# Serum proteome of mice with malaria-associated ARDS at day 9 versus uninfected controls, direct digestion

Male DBA/2 mice infected with Plasmodium berghei ANKA that showed ARDS at necropsy on day 9 after infection were compared with uninfected mice. ARDS was recognised by pleural effusion and congested lungs and was confirmed by histology. Whole serum was digested without depletion of abundant proteins.

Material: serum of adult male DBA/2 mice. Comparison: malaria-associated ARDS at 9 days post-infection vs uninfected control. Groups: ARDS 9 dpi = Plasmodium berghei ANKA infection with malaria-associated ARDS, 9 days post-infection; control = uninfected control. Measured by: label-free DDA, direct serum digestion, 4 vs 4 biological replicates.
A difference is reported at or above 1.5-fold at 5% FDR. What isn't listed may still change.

Of 199 proteins tested, 66 were higher and 57 lower in “ARDS 9 dpi” than in “control”.

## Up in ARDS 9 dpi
Id	Factor	Consistent replicates
Saa1	270-fold	4/4
Saa2	270-fold	4/4
Orm2	100-fold	4/4
P01660	93-fold	4/4
Ighg2a	44-fold	4/4
P01665	43-fold	4/4
Acta1	40-fold	4/4
P01663	29-fold	4/4
P01670	18-fold	4/4
Ighg2b	17-fold	4/4
P01750	17-fold	4/4
Ldha	16-fold	4/4
Hspa8	15-fold	4/4
Saa3	13-fold	4/4
H2-Q8	11-fold	4/4
P06330	11-fold	4/4
Actb	9.3-fold	4/4
H2-K1	9.1-fold	4/4
Ca2	8.2-fold	4/4
Ckm	7.4-fold	4/4
P01655	7.3-fold	4/4
P03987	7-fold	4/4
P01646	6.8-fold	4/4
Pla2g7	6.8-fold	4/4
Ywhaz	6.8-fold	4/4
Ighv3-6	6.7-fold	4/4
Aldoa	6.3-fold	4/4
Nme2	6.1-fold	4/4
Cycs	5.7-fold	4/4
Igkv12-41	5.6-fold	4/4
Mdh1	5-fold	4/4
Itih3	5-fold	4/4
Lbp	4.9-fold	4/4
Igkc	4.7-fold	4/4
Apcs	4.7-fold	4/4
Orm1	4.6-fold	4/4
Lcn2	4.4-fold	4/4
Prg4	4.3-fold	4/4
P01638	3.9-fold	4/4
P01723	3.7-fold	4/4
Cp	3.7-fold	4/4
Serpina3n	3.4-fold	4/4
Ighg1	3.2-fold	4/4
Igkv9-120	3.2-fold	4/4
Coro1a	3.1-fold	4/4
Grn	2.9-fold	4/4
Apod	2.9-fold	4/4
P01878	2.8-fold	4/4
Hpx	2.8-fold	4/4
Ambp	2.7-fold	4/4
P01786	2.7-fold	4/4
Serpina3g	2.5-fold	4/4
Pkm	2.4-fold	4/4
Serpina3m	2.4-fold	4/4
Ctsz	2.3-fold	4/4
Sparcl1	2.3-fold	4/4
P01631	2.2-fold	4/4
Hrg	2.1-fold	4/4
Apoa4	1.8-fold	4/4
Lcat	1.7-fold	4/4
Serping1	1.7-fold	4/4
Cpb2	1.7-fold	4/4
C2	1.6-fold	4/4
Itih4	1.6-fold	4/4

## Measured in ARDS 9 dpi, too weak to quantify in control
Gene name	Replicates detected
Lcp1	4/4
H2-D1	4/4

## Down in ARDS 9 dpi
Gene	Factor	Consistent replicates
Mup2	69-fold	4/4
Mup17	69-fold	4/4
Proz	17-fold	4/4
Lifr	16-fold	4/4
Hp	14-fold	4/4
Igfals	12-fold	4/4
Fbln1	8.8-fold	4/4
Serpina1c	8.5-fold	4/4
Mbl2	5.7-fold	4/4
Apoc2	5.3-fold	4/4
Ces1c	5.1-fold	4/4
Serpina6	4.4-fold	4/4
Masp2	4.4-fold	2/2
Apoa2	4.2-fold	4/4
C9	3.8-fold	4/4
Thbs4	3.7-fold	2/2
Apoc3	3.7-fold	4/4
Afm	3.5-fold	4/4
Mbl1	3.4-fold	4/4
C8a	3.4-fold	4/4
Serpina1a	3.4-fold	4/4
F13b	3.3-fold	4/4
C8b	3.2-fold	4/4
Il1rap	3.1-fold	4/4
C1qa	3.1-fold	4/4
Ttr	3-fold	4/4
Rbp4	3-fold	4/4
Apoc4	3-fold	4/4
C8g	2.9-fold	4/4
Cpn1	2.9-fold	4/4
Lum	2.8-fold	4/4
Klkb1	2.8-fold	4/4
Gp1ba	2.7-fold	4/4
F10	2.7-fold	4/4
Cpn2	2.7-fold	4/4
Cfd	2.6-fold	4/4
C1qb	2.6-fold	4/4
Gsn	2.6-fold	4/4
H2-Q10	2.5-fold	4/4
Apoc1	2.4-fold	4/4
C1qc	2.4-fold	4/4
Apom	2.4-fold	4/4
Pon1	2.3-fold	4/4
Egfr	2.2-fold	4/4
Habp2	2.1-fold	4/4
Cfp	2-fold	4/4
Ldhb	2-fold	4/4
Serpina1b	1.9-fold	4/4
Mug1	1.8-fold	4/4
F2	1.8-fold	4/4
Serpina3k	1.7-fold	4/4
Plg	1.7-fold	4/4
Selenop	1.6-fold	4/4
C3	1.6-fold	4/4
Serpinf2	1.5-fold	4/4
Hgfac	1.5-fold	4/4
Masp1	1.5-fold	4/4

Serum amyloid A1 and A2 and alpha-1-acid glycoprotein 2 remain strongly raised. Many immunoglobulin heavy and kappa chains, including IgG2a and IgG2b constant regions, are now among the largest increases, which fits a developing antibody response. Major urinary proteins fall about 70-fold, and haptoglobin, terminal complement components C8 and C9 and lectin-pathway proteins (mannose-binding proteins and MASP2) also decrease.